**Slc8a2 Sodium/calcium exchanger 2 in Mus musculus [Q8K596]**

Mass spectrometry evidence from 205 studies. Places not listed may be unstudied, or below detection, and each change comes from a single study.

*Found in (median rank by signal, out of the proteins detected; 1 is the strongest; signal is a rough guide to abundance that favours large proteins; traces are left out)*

- medial prefrontal cortex  rank 150 of 2400 (1 study)
- dentate gyrus  rank 260 of 3800 (2 studies, 120 to 400)
- prefrontal cortex  rank 360 of 5600 (4 studies, 230 to 660)
- striatum  rank 400 of 4700 (11 studies, middle half 270 to 610)
- frontal cortex  rank 390 of 4200 (3 studies, 180 to 760)
- cerebral cortex  rank 400 of 4500 (15 studies, middle half 320 to 780)
- hippocampus  rank 390 of 4100 (43 studies, middle half 300 to 590)
- thalamus  rank 460 of 5200 (2 studies, 340 to 590)
- cultured hippocampal neurons  rank 450 of 4400 (1 study)
- corpus callosum  rank 490 of 5100 (2 studies, 450 to 520)
- brain  rank 560 of 4400 (45 studies, middle half 430 to 720)
- hippocampal graft (Homo sapiens with Mus musculus)  rank 810 of 7600 (1 study)
- cortex  rank 470 of 2500 (5 studies, 290 to 1400)
- Purkinje cells  rank 520 of 2600 (1 study)
- motor cortex  rank 490 of 2100 (1 study)
- olfactory bulb  rank 850 of 5200 (2 studies, 380 to 1300)
- dentate gyrus granule cell layer  rank 740 of 3700 (1 study)
- hypothalamus  rank 880 of 5000 (8 studies, middle half 800 to 1100)
- hippocampal neurons  rank 1100 of 7300 (2 studies, 630 to 1500)
- caudate putamen  rank 490 of 1500 (1 study)
- cerebellum  rank 860 of 3600 (11 studies, middle half 660 to 1100)
- hippocampal CA pyramidal cell layer  rank 950 of 3800 (1 study)
- mixed forebrain culture  rank 920 of 3300 (1 study)
- forebrain  rank 1100 of 4700 (2 studies, 330 to 1900)
- forebrain excitatory neurons  rank 1100 of 4700 (1 study)
- nucleus accumbens  rank 730 of 1700 (4 studies, 590 to 880)
- sperm  rank 1100 of 3800 (2 studies, 1000 to 1200)
- primary neurons  rank 1800 of 9200 (1 study)
- medial forebrain bundle  rank 780 of 1500 (1 study)
- hippocampal slice culture  rank 900 of 1800 (1 study)
- circle of Willis  rank 1400 of 4000 (1 study)
- cerebral microvessels  rank 1200 of 2300 (1 study)
- brown adipose tissue  rank 2000 of 6000 (2 studies, 1400 to 2500)
- ventral mesencephalon  rank 1000 of 1500 (1 study)
- cortico-hippocampal neurons  rank 1700 of 3800 (1 study)
- ventral tegmental area  rank 1600 of 3200 (1 study)
- left ventricle  rank 2100 of 5100 (2 studies, 2100 to 2200)
- brainstem  rank 2100 of 5000 (2 studies, 1900 to 2400)
- right ventricle  rank 2200 of 4900 (1 study)
- spinal cord  rank 2300 of 5300 (2 studies, 2100 to 2500)
- cortical neurons  rank 2600 of 5400 (6 studies, 1100 to 4300)
- thoracic aorta  rank 3300 of 7900 (1 study)
- round spermatids  rank 3200 of 7000 (1 study)
- aorta  rank 2700 of 4800 (1 study)
- microglia  rank 4200 of 7800 (2 studies, 2300 to 6100)
- retina  rank 4200 of 7300 (3 studies, 3500 to 4700)
- testis  rank 4600 of 8400 (1 study)
- stomach  rank 4600 of 7700 (2 studies, 4200 to 4900)
- astrocytes  rank 4300 of 6200 (1 study)
- gonadal white adipocytes  rank 4900 of 7600 (1 study)

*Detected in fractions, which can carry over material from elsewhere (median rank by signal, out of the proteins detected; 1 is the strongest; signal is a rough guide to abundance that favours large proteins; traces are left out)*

- hippocampus, synaptic membranes  rank 64 of 2900 (1 study)
- brain, synaptic vesicles  rank 88 of 3100 (1 study)
- cerebral cortex, synaptoneurosomes  rank 190 of 5500 (2 studies, 160 to 220)
- forebrain, integral membranes  rank 120 of 1900 (1 study)
- brain, synaptoneurosomes  rank 180 of 4300 (1 study)
- cerebral cortex, synaptosomes  rank 230 of 6400 (2 studies, 220 to 250)
- hippocampus, synaptosomes  rank 210 of 4800 (5 studies, 170 to 400)
- brain, membranes  rank 200 of 3900 (3 studies, 120 to 310)
- striatum synaptosomes, synaptosomes  rank 160 of 2500 (1 study)
- prefrontal cortex, synaptic membranes  rank 190 of 3100 (1 study)
- hippocampus, P2 membrane fraction  rank 210 of 2900 (1 study)
- hippocampus, autophagic vesicles  rank 180 of 1800 (1 study)
- frontal cortex, synaptosomes  rank 230 of 2800 (1 study)
- striatum, synaptosomes  rank 330 of 4300 (2 studies, 120 to 530)
- striatum, crude synaptosomes  rank 140 of 830 (1 study)
- cerebellum, synaptic membranes  rank 280 of 3000 (1 study)
- synaptosomes  rank 330 of 3000 (1 study)
- brain, synaptosomes  rank 260 of 1800 (1 study)
- striatum, synaptic membranes  rank 330 of 2700 (2 studies, 180 to 490)
- brain, extracellular vesicles  rank 260 of 1700 (4 studies, 160 to 450)
- cerebral cortex, cytosol  rank 620 of 8200 (1 study)
- hippocampus, cytosol  rank 760 of 7800 (1 study)
- brain, mitochondria  rank 450 of 2400 (3 studies, 380 to 520)
- cortical neuron neurites, neurites  rank 900 of 4500 (1 study)
- inferior colliculus, synaptosome-enriched P2 fraction  rank 1100 of 4700 (1 study)
- cortical neuron soma, soma  rank 1400 of 5800 (1 study)

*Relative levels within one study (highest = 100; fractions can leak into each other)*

- brain 100, kidney 14, liver 12
- brain 100, liver 21, kidney 14
- brain 100, lung 34, stomach 10, large intestine 9
- dorsal spinal cord 100, dorsal root ganglion 7
- frontal cortex 100, hippocampus 87, striatum 81, septum 70, down to cerebellum 36

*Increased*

- brain of C57BL/6J mice | 4 weeks vs 1 week of age | 3.5x (n=9)
- subcutaneous white adipose tissue of male C57BL/6J mice | cold (5 °C) vs thermoneutral (30 °C), 3 weeks | 2.2x (n=5)

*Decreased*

- YFP-high sorted Purkinje neurons of mice | Mfn2 knockout vs control, at 8 weeks | 1.9x (n=3)
- striatum of mice | R6/2 vs non-carrier, both with astrocyte-targeted ZFP | 3.7x (n=3)
- superior mesenteric artery of 14-week-old mice | smooth muscle-specific LRP1 knockout vs wild type | quantified only in wild type (n=4)
- testes of adult mice | Mov10l1 conditional knockout vs littermate control | 1.9x (n=5)

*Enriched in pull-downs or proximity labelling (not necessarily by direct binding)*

- streptavidin pull-downs of biotinylated proteins from isolated cortical blood vessels of adult mice with astrocyte-specific AAV expression | astrocyte TurboID endfoot pull-down vs tdTomato control pull-down, both PBS-injected | 3.3x (n=3)
- streptavidin pull-downs of biotinylated proteins from isolated cortical blood vessels of adult mice with astrocyte-specific AAV expression | astrocyte TurboID endfoot pull-down vs tdTomato control pull-down, both LPS-injected | 5.2x (n=3)

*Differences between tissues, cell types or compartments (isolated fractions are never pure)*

- Mus musculus | brain capillary fraction vs whole brain lysate | 7.5x lower (n=4)
- Mus musculus | isolated brain endothelial cells vs full brain tissue | 69x lower (n=4)
- Mus musculus synaptic membranes | cerebellum vs hippocampus, males | 2.4x lower (n=4)
- Mus musculus | cerebellum vs frontal cortex | 2.8x lower (n=8)
- Mus musculus | dorsal spinal cord vs dorsal root ganglia | 13x higher (n=6)
- Mus musculus | kidney vs brain | 7.4x lower (n=2)
- Mus musculus | kidney vs brain | 7.3x lower (n=2)
- Mus musculus | liver vs brain | 8.1x lower (n=2)
- Mus musculus | liver vs brain | 4.8x lower (n=2)

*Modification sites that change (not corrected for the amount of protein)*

- S622 phosphorylation (Q8K596): mouse embryonic stem cells grown in SILAC medium | etoposide (0.5 µM, 4 h) vs untreated | 1.9x lower (n=2)